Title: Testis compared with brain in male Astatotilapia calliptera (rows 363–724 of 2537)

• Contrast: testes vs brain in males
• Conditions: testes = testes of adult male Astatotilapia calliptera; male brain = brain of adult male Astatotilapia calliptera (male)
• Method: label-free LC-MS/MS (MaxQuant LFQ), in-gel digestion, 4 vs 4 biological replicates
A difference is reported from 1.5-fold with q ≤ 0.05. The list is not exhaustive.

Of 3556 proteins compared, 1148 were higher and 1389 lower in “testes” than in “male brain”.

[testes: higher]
phosphoribosylformylglycinamidin (pfas): 13x, 4/4 agree; RAD23 homolog B, nucleotide e (RAD23B): 13x, 4/4 agree; actin-related protein 2/3 com (arpc1b): 13x, 4/4 agree; hydroxymethylbilane synthase (hmbsb): 13x, 4/4 agree; minichromosome maintenance com (mcm3): 12x, 4/4 agree; lectin, mannose binding 1 (lman1): 12x, 4/4 agree; ENSACLP00000003783.1: 12x, 4/4 agree; endoplasmic reticulum oxidored (ero1b): 12x, 4/4 agree; alpha-L-fucosidase 1 (fuca1.2): 12x, 4/4 agree; vinculin (vclb): 12x, 4/4 agree; BUB3 mitotic checkpoint protein (bub3): 12x, 4/4 agree; cullin-associated and neddylatio (cand2): 12x, 4/4 agree; galectin-9-like (lgals9l3): 11x, 4/4 agree; inosine monophosphate dehydro (impdh2): 11x, 4/4 agree; enhancer of mRNA decapping 4 (edc4): 11x, 4/4 agree.
lumican (lum): 11x, 4/4 agree; GCN1 activator of EIF2AK4 (gcn1): 11x, 4/4 agree; Ras suppressor protein 1 (rsu1): 11x, 4/4 agree; fatty acid-binding protein, (fabp11a): 11x, 4/4 agree; lysine demethylase 1A (kdm1a): 11x, 4/4 agree; prosaposin (psap): 10x, 4/4 agree; aquaporin-12-like (aqp12): 10x, 4/4 agree; GMP reductase 1-like (gmpr2): 9.8x, 4/4 agree; LSM3 homolog, U6 small nuclear (lsm3): 9.6x, 4/4 agree; high mobility group protein B2- (hmgb2a): 9.5x, 4/4 agree; glutamine--fructose-6-phospha (gfpt1): 9.3x, 4/4 agree; laminin, gamma 1 (lamc1): 9.3x, 4/4 agree; N-acetylglucosamine kinase (nagk): 9.3x, 4/4 agree; asparagine synthetase (glutamin (asns): 9.2x, 4/4 agree; tripartite motif-containing prote (ftr82): 9.2x, 4/4 agree.
inosine triphosphatase (itpa): 9x, 4/4 agree; golgi SNAP receptor complex membe (gosr2): 8.8x, 4/4 agree; glucosylceramidase beta (gba): 8.8x, 4/4 agree; peroxisomal trans-2-enoyl-CoA (pecr): 8.8x, 4/4 agree; protein disulfide isomerase fam (pdia4): 8.7x, 4/4 agree; golgin A3 (golga3): 8.7x, 4/4 agree; B cell receptor associated p (bcap29): 8.7x, 4/4 agree; Ran GTPase activating protei (rangap1a): 8.6x, 4/4 agree; ENSACLP00000022838.1: 8.6x, 4/4 agree; filamin C, gamma a (actin bindi (flnca): 8.5x, 4/4 agree; ENSACLP00000020263.1: 8.5x, 4/4 agree; fatty acid amide hydrolase (faah): 8.4x, 4/4 agree; NHL repeat containing 3 (NHLRC3): 8.3x, 4/4 agree; ENSACLP00000000623.1: 8.2x, 4/4 agree; plastin-3-like (pls3): 8.2x, 4/4 agree.
golgi glycoprotein 1a (glg1a): 8.1x, 4/4 agree; filamin A, alpha (actin bindin (flna): 7.9x, 4/4 agree; LSM4 homolog, U6 small nuclear (lsm4): 7.8x, 4/4 agree; peroxiredoxin-4-like (prdx4): 7.8x, 4/4 agree; steroid 17-alpha-hydroxylase/ (cyp17a2): 7.8x, 4/4 agree; myosin, light chain 9b, regulatory (ENSACLP00000014549.1): 7.7x, 4/4 agree; UDP-galactose-4-epimerase (gale): 7.7x, 4/4 agree; golgi brefeldin A resistant gua (gbf1): 7.6x, 4/4 agree; cytochrome b5 type A (microsoma (cyb5a): 7.6x, 4/4 agree; thioredoxin domain containing (txndc5): 7.4x, 4/4 agree; serpin family C member 1 (serpinc1): 7.4x, 4/4 agree; nucleoporin 93 (nup93): 7.3x, 4/4 agree; si:dkey-74k8.3 (si:dkey-74k8.3): 7.3x, 4/4 agree; dynein axonemal light chain 1 (dnal1): 7.3x, 4/4 agree; cell surface glycoprotein MUC1 (mcama): 7.2x, 4/4 agree.
tapasin-related protein-like (ENSACLP00000023437.1): 7.2x, 4/4 agree; calreticulin-like (calr3b): 7.1x, 4/4 agree; plectin-like (plecb): 6.9x, 4/4 agree; LSM2 homolog, U6 small nuclear (smx5): 6.9x, 4/4 agree; nuclear transport factor 2-like (ENSACLP00000022202.1): 6.9x, 4/4 agree; protein S100-P-like (s100a10b): 6.8x, 4/4 agree; ariadne RBR E3 ubiquitin prote (arih1): 6.8x, 4/4 agree; basal cell adhesion molecule ( (bcam): 6.8x, 4/4 agree; DNA damage inducible 1 homolog 2 (ddi2): 6.6x, 4/4 agree; septin-2 (zgc:63587): 6.5x, 4/4 agree; alpha-2-macroglobulin receptor-a (lrpap1): 6.5x, 4/4 agree; transducin beta like 2 (tbl2): 6.4x, 4/4 agree; sorbin and SH3 domain contain (sorbs2a): 6.3x, 4/4 agree; 2-oxoglutarate-depend (si:dkey-10o6.2): 6.2x, 4/4 agree; ATPase H+ transporting V1 s (atp6v1e1a): 6.1x, 4/4 agree.
eukaryotic translation init (eif4g1a): 6.1x, 4/4 agree; cleavage stimulation factor sub (cstf3): 6.1x, 4/4 agree; transmembrane p24 trafficking (tmed9): 6.1x, 4/4 agree; nucleosome assembly protein 1 (nap1l4a): 6x, 4/4 agree; RuvB like AAA ATPase 1 (ruvbl1): 6x, 4/4 agree; phosphotriesterase related (pter): 6x, 4/4 agree; phosphoglucomutase 2 like 1 (pgm2l1): 5.9x, 4/4 agree; methylthioadenosine phosphorylas (mtap): 5.9x, 4/4 agree; receptor expression-enhan (zgc:101744): 5.9x, 4/4 agree; CSE1 chromosome segregation 1-l (cse1l): 5.8x, 4/4 agree; glycerol-3-phosphate dehydroge (gpd1c): 5.8x, 4/4 agree; four and a half LIM domains 1 (fhl1a): 5.8x, 4/4 agree; ENSACLP00000011544.1: 5.8x, 4/4 agree; ribosome binding protein 1 (rrbp1a): 5.8x, 4/4 agree; von Willebrand factor A domain-containing prote (ENSACLP00000035368.1): 5.8x, 4/4 agree.
heat shock protein family A (hspa8b): 5.7x, 4/4 agree.

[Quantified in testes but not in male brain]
V-type proton ATPase 116 kDa (tcirg1a): 4/4 replicates; transglutaminase 2 (tgm2b): 4/4 replicates; alcohol dehydrogenase 1-like (ENSACLP00000032929.1): 4/4 replicates; coiled-coil domain containin (ccdc114): 4/4 replicates; transmembrane emp24 domain-cont (tmed3): 4/4 replicates; thyroid hormone receptor int (trip13): 4/4 replicates; ras-related GTP-binding protei (rraga): 4/4 replicates; MRE11 homolog, double strand (mre11a): 4/4 replicates; protein argonaute-3-like (ENSACLP00000002936.1): 4/4 replicates; tRNA methyltransferase 6 (trmt6): 4/4 replicates; ENSACLP00000022682.1: 4/4 replicates; replication protein A3 (rpa3): 4/4 replicates; corticosteroid 11-beta-dehydr (hsd11b2): 4/4 replicates; aldose reductase-like (zgc:56622): 4/4 replicates; IQ motif containing GTPase ac (iqgap2): 4/4 replicates; WD repeat-containing protein 7 (wdr78): 4/4 replicates; cilia and flagella associate (cfap161): 4/4 replicates; hydroxysteroid 11-beta-de (hsd11b1la): 4/4 replicates; E3 ubiquitin-protein ligase pe (peli2): 4/4 replicates; tRNA methyltransferase 61A (trmt61a): 4/4 replicates; adenosine deaminase domain-co (adad2): 4/4 replicates; leucine rich repeat containing (ash1l): 4/4 replicates; glucosamine (UDP-N-acetyl)-2-epi (gne): 4/4 replicates; minichromosome maintenance compl (mcm5): 4/4 replicates; NME/NM23 family member 7 (nme7): 4/4 replicates; hexosaminidase subunit beta (hexb): 4/4 replicates; LIM and senescent cell antigen (lims1): 4/4 replicates; fibulin 1 (fbln1): 4/4 replicates; EF-hand domain containing 1 (efhc1): 4/4 replicates.
N-ribosyldihydronicotinamide:quin (NQO2): 4/4 replicates; retinol dehydrogenase 7-like (ENSACLP00000038633.1): 4/4 replicates; tudor domain-containing prote (tdrd7a): 4/4 replicates; adenosine deaminase like (adal): 4/4 replicates; glutamate dehydrogenase 1 (ENSACLP00000004662.1): 4/4 replicates; transferrin receptor protein 1 (tfr1a): 4/4 replicates; ENSACLP00000025040.1: 4/4 replicates; ENSACLP00000012425.1: 4/4 replicates; glucosidase, alpha (ganc): 4/4 replicates; ENSACLP00000039231.1: 4/4 replicates; FKBP prolyl isomerase 9 (fkbp9): 4/4 replicates; uncharacterized LOC (si:dkey-256h2.1): 4/4 replicates; EF-hand domain containing 2 (efhc2): 4/4 replicates; structural maintenance of chrom (smc1b): 4/4 replicates; deoxyhypusine synthase (dhps): 4/4 replicates; DnaJ heat shock protein fam (dnajb13): 4/4 replicates; cytochrome c-b (cycsb): 4/4 replicates; nucleoporin 58 (nup58): 4/4 replicates; minichromosome maintenance compl (mcmbp): 4/4 replicates; dynein axonemal heavy chain (DNAH10): 4/4 replicates; ENSACLP00000012839.1: 4/4 replicates; claudin 11 (cldn11a): 4/4 replicates; ENSACLP00000037791.1: 4/4 replicates; pre-mRNA processing factor 18 (prpf18): 4/4 replicates; DNA (cytosine-5-)-methyltransfe (dnmt1): 4/4 replicates; putative helicase mov-10-B (mov10b.1): 4/4 replicates; nucleophosmin 1a (npm1a): 4/4 replicates; placenta-specific gene 8 protein-like (ENSACLP00000008991.1): 4/4 replicates; myelin P2 protein-like (fabp11b): 4/4 replicates.
acyl-coenzyme A thioesterase (acot21): 4/4 replicates; regulator of chromosome condens (rcc2): 4/4 replicates; si:dkeyp-104h9.5 (si:dkeyp-104h9.5): 4/4 replicates; enkurin, TRPC channel interac (enkur): 4/4 replicates; WD repeat and HMG-box DNA binding (wdhd1): 4/4 replicates; pseudouridine synthase 7 (pus7): 4/4 replicates; paralemmin-1-like (ENSACLP00000010585.1): 4/4 replicates; lactadherin-like (mfge8b): 4/4 replicates; ENSACLP00000035910.1: 4/4 replicates; survival motor neuron protein-like (ENSACLP00000004189.1): 4/4 replicates; thymidylate synthetase (tyms): 4/4 replicates; basement membrane-specific heparan sulfate prote (ENSACLP00000036246.1): 4/4 replicates; Rho guanine nucleotide exch (arhgef1b): 4/4 replicates; VIP36-like protein (lman2lb): 4/4 replicates; fructose-1,6-bisphosphatase 1- (fbp1a): 4/4 replicates; enoyl-CoA hydratase domain-cont (echdc2): 4/4 replicates; coiled-coil domain containin (ccdc105): 4/4 replicates; ENSACLP00000010805.1: 4/4 replicates; cytoplasmic polyadenylation elem (cpeb1b): 4/4 replicates; ENSACLP00000013937.1: 4/4 replicates; clathrin interactor 1-like (clint1a): 4/4 replicates; ZPR1 zinc finger (zpr1): 4/4 replicates; SET nuclear proto-oncogene a (seta): 4/4 replicates; ENSACLP00000019937.1: 4/4 replicates; signal transducer and activato (stat6): 4/4 replicates; 2-oxoglutarate and iron depend (uts2r2): 4/4 replicates; ENSACLP00000021004.1: 4/4 replicates; ENSACLP00000005935.1: 4/4 replicates; PAT1 homolog 2 (patl2): 4/4 replicates.
torsin-1A-like (tor1): 4/4 replicates; RNA binding motif protein 46 (rbm46): 4/4 replicates; elaC ribonuclease Z 2 (elac2): 4/4 replicates.

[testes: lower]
ATPase H+ transporting acces (atp6ap1a): 26x, 4/4 agree; nectin-2-like (pvrl2l): 24x, 3/3 agree; ATPase H+ transporting V1 (atp6v1e1b): 23x, 4/4 agree; guanine nucleotide-binding pro (gna11a): 23x, 4/4 agree; solute carrier family 4 memb (slc4a4a): 22x, 2/2 agree; cytochrome c oxidase subunit 6 (cox6b1): 22x, 2/2 agree; lectin, galactoside-binding (lgalslb): 22x, 4/4 agree; phosphatidylinositol transf (pitpnab): 21x, 2/2 agree; EH domain-containing protein 3 (ehd3): 21x, 4/4 agree; serine/threonine-protein pho (ppp3ca): 20x, 2/2 agree; myosin VAa (myo5aa): 20x, 2/2 agree; DnaJ (Hsp40) homolog, subfamily (dnajc5ab): 20x, 4/4 agree; ATPase H+ transporting V1 sub (ATP6V1A): 19x, 4/4 agree.
pyruvate kinase M1/2b (pkmb): 19x, 3/3 agree; pyridoxal kinase-like (pdxka): 19x, 4/4 agree; cartilage acidic protein 1-l (crtac1a): 18x, 2/2 agree; heme-binding protein 2-like (hebp2): 17x, 4/4 agree; parvalbumin beta (ENSACLP00000022450.1): 17x, 4/4 agree; tenascin-like (tnc): 17x, 2/2 agree; calpain-1 catalytic subunit-like (capn1b): 17x, 3/3 agree; neurofilament, light polypepti (neflb): 17x, 3/3 agree; dihydropyrimidinase-related (dpysl3): 16x, 4/4 agree; A kinase (PRKA) anchor prote (akap12b): 16x, 4/4 agree; solute carrier family 25 mem (slc25a46): 16x, 4/4 agree; myosin ID (MYO1D): 16x, 2/2 agree; reticulon 1 (rtn1b): 15x, 4/4 agree.
doublecortin (ENSACLP00000024755.1): 15x, 2/2 agree; glutaminase kidney isoform, mitochondrial-like (ENSACLP00000002780.1): 15x, 2/2 agree; dynamin-1-like prote (si:dkey-32e23.4): 15x, 2/2 agree; adaptor related protein complex (ap3m2): 14x, 4/4 agree; ATPase H+ transporting V1 s (atp6v1h): 14x, 4/4 agree; annexin A13-like (anxa13l): 14x, 4/4 agree; rogdi atypical leucine zipper (rogdi): 14x, 4/4 agree; cytoplasmic dynein 1 light (dync1li1): 14x, 4/4 agree; ATPase H+ transporting V1 su (atp6v1d): 13x, 4/4 agree; ATPase phospholipid transport (atp8a1): 13x, 3/3 agree; 4-aminobutyrate aminotransferas (abat): 13x, 4/4 agree; rho GTPase-activating protein 1-like (ENSACLP00000011926.1): 13x, 4/4 agree; secernin 2 (scrn2): 13x, 4/4 agree.
phosphoglycerate mutase 2 (pgam2): 13x, 2/2 agree; microtubule associated protein 1 (map1lc3a): 13x, 2/2 agree; uncharacterized pro (si:dkey-276j7.1): 12x, 4/4 agree; phosphoglycerate mutase 1-like (ENSACLP00000015476.1): 12x, 4/4 agree; ENSACLP00000001322.1: 12x, 4/4 agree; ATPase H+ transporting V1 s (atp6v1f): 12x, 4/4 agree; transketolase (TKT): 12x, 4/4 agree; suppressor of cancer cell invasio (scai): 12x, 2/2 agree; protein phosphatase 3 regula (ppp3r1a): 12x, 3/3 agree; microtubule actin crosslinking (MACF1): 12x, 3/3 agree; cysteine-rich protein 2-like (crip2): 11x, 4/4 agree; oxidation resistance 1 (oxr1b): 11x, 4/4 agree; apolipoprotein Eb (apoeb): 11x, 4/4 agree.
synaptic vesicle membrane protein (vat1): 11x, 4/4 agree; carnitine O-acetyltransf (zgc:154046): 11x, 2/2 agree; tropomodulin-3-like (tmod2): 11x, 2/2 agree; rap1 GTPase-GDP diss (si:dkey-191g9.5): 11x, 2/2 agree; microtubule associated prote (mapre2): 11x, 4/4 agree; prostaglandin F2 re (si:ch211-132g1.7): 10x, 2/2 agree; choline transporter-like prot (SLC44A1): 10x, 4/4 agree; guanine nucleotide-binding pr (gnb1a): 10x, 3/3 agree; stathmin-like (stmn1a): 10x, 4/4 agree; nectin cell adhesion molecul (nectin1b): 10x, 4/4 agree; adaptor protein, phosphotyrosi (appl2): 10x, 2/2 agree; AP2 associated kinase 1b (aak1b): 10x, 2/2 agree; cytoplasmic linker associated (clasp2): 10x, 3/3 agree.
KN motif and ankyrin repeat d (kank4): 9.9x, 4/4 agree; potassium voltage-gated chann (kcnab2b): 9.9x, 4/4 agree; pyruvate dehydrogenase E1 alph (pdha1b): 9.9x, 4/4 agree; uncharacterized LOC113032047 (rpz5): 9.8x, 4/4 agree; myosin-10 (MYH10): 9.8x, 2/2 agree; 14-3-3 protein gamma-1 (ywhag1): 9.7x, 4/4 agree; glycerol kinase-like (ENSACLP00000035237.1): 9.7x, 3/3 agree; venom prothrombin activator po (proza): 9.5x, 4/4 agree; adducin 1 (add1): 9.5x, 4/4 agree; L1 cell adhesion molecule, pa (l1cama): 9.4x, 4/4 agree; mitogen-activated protein kin (map2k1): 9.4x, 3/3 agree; purine-rich element binding pr (PURA): 9.3x, 4/4 agree; WD repeat domain 47 (wdr47a): 9.3x, 3/3 agree.
phospholipase C like 1 (inacti (plcl1): 9.3x, 2/2 agree; ATPase H+ transporting V1 sub (ATP6V1C1): 9.3x, 4/4 agree; heat shock protein family A ( (hspa4l): 9.1x, 4/4 agree; NDRG family member 2 (ndrg2): 9.1x, 4/4 agree; ARVCF delta catenin family mem (arvcfb): 9x, 3/3 agree; phosphatidylinositol-5-phosp (pip4k2aa): 8.9x, 4/4 agree; LLGL scribble cell polarity co (LLGL1): 8.9x, 3/3 agree; V-type proton ATPase subuni (atp6v1ba): 8.9x, 4/4 agree; WD repeat domain 37 (wdr37): 8.8x, 4/4 agree; mitogen-activated protein kina (mapk3): 8.7x, 4/4 agree; clathrin, heavy chain b (Hc) (ENSACLP00000002719.1): 8.7x, 4/4 agree; inverted formin, FH2 and WH2 do (INF2): 8.6x, 3/3 agree; G protein subunit beta 4 (gnb4b): 8.4x, 4/4 agree.

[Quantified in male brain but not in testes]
parvalbumin-7-like (pvalb7): 4/4 replicates; phosphatidylinositol specific (plcxd3): 4/4 replicates; versican core protein-like (ENSACLP00000012447.1): 4/4 replicates; uncharacterized LOC113014090 (ENSACLP00000030316.1): 4/4 replicates; dipeptidyl peptidase like 6 (dpp6a): 4/4 replicates; syntaxin binding protein 5 (stxbp5a): 4/4 replicates; guanine nucleotide-binding pro (gnb1b): 4/4 replicates; voltage-dependent calcium (cacna2d2b): 4/4 replicates.
microtubule-associated prote (map1sb): 4/4 replicates; ENSACLP00000040187.1: 4/4 replicates; CD9 antigen-like (tspan2a): 4/4 replicates; phosphodiesterase 1A (pde1a): 4/4 replicates; ENSACLP00000029444.1: 4/4 replicates; synaptotagmin 12 (syt12): 4/4 replicates; atlastin GTPase 1 (atl1): 4/4 replicates; gamma-aminobutyric acid rece (gabra1): 4/4 replicates.
pentraxin fusion protein-like (crp1): 4/4 replicates; transmembrane protein 163-l (tmem163a): 4/4 replicates; limbic system associated membr (LSAMP): 4/4 replicates; CaM kinase-like vesicle-associ (camkvb): 4/4 replicates; caM kinase-like vesicle-associ (camkva): 4/4 replicates; calcium/calmodulin-dependen (camk2b2): 4/4 replicates; claudin 19 (cldn19): 4/4 replicates; DnaJ (Hsp40) homolog, subfami (dnajc6): 4/4 replicates.
cell adhesion molecule 4 (cadm4): 4/4 replicates; tetraspanin 7 (tspan7b): 4/4 replicates; hepatic and glial cell adhe (hepacama): 4/4 replicates; solute carrier family 32 member (slc32a1): 4/4 replicates; gamma-aminobutyric acid recep (gabrb2a): 4/4 replicates; protein tyrosine phosphatase (ptprn2): 4/4 replicates; cell adhesion molecule 2-lik (cadm2a): 4/4 replicates; synemin (synm): 4/4 replicates.
solute carrier family 8 member A1 (ENSACLP00000038212.1): 4/4 replicates; ras-related protein Rab-3A-l (rab3aa): 4/4 replicates; wiskott-Aldrich syndrome p (zgc:109889): 4/4 replicates; acyl-CoA thioesterase 7 (acot7): 4/4 replicates; neurocalcin-delta A (ncalda): 4/4 replicates; ganglioside induced differenti (gdap1l1): 4/4 replicates; diacylglycerol kinase iota (ENSACLP00000022299.1): 4/4 replicates; visinin-like protein 1 (vsnl1a): 4/4 replicates.
dipeptidyl peptidase like 10 (DPP10): 4/4 replicates; fibronectin type III and SPRY do (fsd1): 4/4 replicates; syntaxin binding protein 5 (stxbp5l): 4/4 replicates; fatty acid-binding protein, int (FABP2): 4/4 replicates; guanine nucleotide binding pro (gng3): 4/4 replicates; serine/threonine-protein phosphatase 2B catalytic (ENSACLP00000033508.1): 4/4 replicates; myosin light chain 1, skeletal (myl1): 4/4 replicates; MAGUK p55 subfamily member 2-li (mpp2b): 4/4 replicates.
ENSACLP00000003300.1: 4/4 replicates; syntaxin-binding protein 5- (stxbp5b): 4/4 replicates; protein FAM49A-like (fam49al): 4/4 replicates; inositol polyphosphate-4-pho (inpp4aa): 4/4 replicates; paralemmin-1-like (palm1b): 4/4 replicates; family with sequence similar (fam171a2b): 4/4 replicates; HRas proto-oncogene, GTPase (hrasb): 4/4 replicates; AMP deaminase 2-like (ampd2b): 4/4 replicates.
neurocan (ncanb): 4/4 replicates; alpha-internexin-like (ENSACLP00000021405.1): 4/4 replicates; neurexin 3a (nrxn3a): 4/4 replicates; amphiphysin (amph): 4/4 replicates; solute carrier family 2, fac (slc2a3b): 4/4 replicates; tweety family member 1 (ttyh1): 4/4 replicates; L-lactate dehydrogenase C chain (ldhbb): 4/4 replicates; protein phosphatase 1H-like (ppm1h): 4/4 replicates.
plexin A1 (PLXNA1): 4/4 replicates; transgelin 3 (TAGLN3): 4/4 replicates; beta-arrestin-1 (arrb1): 4/4 replicates; RAP1 GTPase activating protein (RAP1GAP): 4/4 replicates; mitogen-activated protein kina (mapk10): 4/4 replicates; neurexin-3b (nrxn3b): 4/4 replicates; transcriptional activator prote (purab): 4/4 replicates; ENSACLP00000020091.1: 4/4 replicates.
neuronal pentraxin-1-like (NPTX1): 4/4 replicates; protein AHNAK2-like (ENSACLP00000017291.1): 4/4 replicates; hippocalcin-like protein 1 (hpca): 4/4 replicates; disco interacting protein 2 ho (dip2a): 4/4 replicates; glypican-1-like (gpc1a): 4/4 replicates; liprin-alpha-3-like (ppfia3): 4/4 replicates; ArfGAP with SH3 domain, ankyr (asap1b): 4/4 replicates; brevican core protein-like (ENSACLP00000015810.1): 4/4 replicates.
dematin actin binding protein (dmtn): 4/4 replicates; protein kinase C epsilon type-li (PRKCE): 4/4 replicates; ganglioside induced differenti (gdap1): 4/4 replicates; spectrin beta chain, non-erythrocytic 4-like (ENSACLP00000005527.1): 4/4 replicates; tumor protein p63 regulated (tprg1l): 4/4 replicates; regulator of G-protein signali (RGS6): 4/4 replicates; potassium voltage-gated chann (kcnc3b): 4/4 replicates; plasma membrane calcium-trans (atp2b4): 4/4 replicates.
protein phosphatase 2 regulat (ppp2r5b): 4/4 replicates; pituitary tumor-transforming gene 1 protein-int (ENSACLP00000022258.1): 4/4 replicates.